Aldosterone

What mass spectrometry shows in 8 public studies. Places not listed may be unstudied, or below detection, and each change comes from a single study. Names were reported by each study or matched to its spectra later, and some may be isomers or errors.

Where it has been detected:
breast milk (Homo sapiens) | 1 study
cerebrospinal fluid (Homo sapiens) | 1 study
urine (Homo sapiens) | 1 study
liver (Macaca fascicularis) | 1 study
hepatic portal vein serum (Macaca fascicularis) | 1 study
blood serum (Mus musculus) | 1 study
adrenal gland (Rattus norvegicus) | 1 study
liver (Rattus norvegicus) | 1 study
blood plasma (Rattus norvegicus) | 1 study
placenta (Rattus norvegicus) | 1 study
fetal liver (Rattus norvegicus) | 1 study
fetal brain (Rattus norvegicus) | 1 study

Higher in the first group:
immediately after 90-minute run vs before run — plasma of young adult volunteers — 1.5× (n=19)
HCT-116 xenograft (vehicle) vs healthy mice — serum of male mice — quantified only in xenograft vehicle (n=5)
60 min after 90-min endurance run vs before run — cerebrospinal fluid of young adult volunteers — 1.9× (n=19)